**wspB, CheW-like domain-containing protein in Pseudomonas aeruginosa [Q9HXT4]**

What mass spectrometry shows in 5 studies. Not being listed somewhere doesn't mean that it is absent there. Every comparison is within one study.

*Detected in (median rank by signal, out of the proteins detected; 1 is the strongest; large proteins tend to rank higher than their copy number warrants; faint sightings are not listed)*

cultured cells (Pseudomonas aeruginosa with Pseudomonas phage WCHPA-P1) [rank 1300 of 3400 (1 study)]
cultured cells [rank 2200 of 3900 (3 studies, 2100 to 2500)]

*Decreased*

Pseudomonas aeruginosa cultured in LB medium to early stationary phase; oxaborole-resistant mutant 5 vs wild type: 4.6× (n=4)
Pseudomonas aeruginosa cultured in LB medium to early stationary phase; oxaborole-resistant mutant 7 vs wild type: quantified only in Wild type (n=4)
Pseudomonas aeruginosa cultured in LB medium to early stationary phase; oxaborole-resistant mutant 10 vs wild type: 3.8× (n=4)
Pseudomonas aeruginosa cultured in LB medium to early stationary phase; oxaborole-resistant mutant 11 vs wild type: quantified only in Wild type (n=4)
Pseudomonas aeruginosa UCBPP-PA14 cells in MOPS minimal medium; nutrient-replete growth vs 48 h nitrogen starvation: 2.2× (n=4)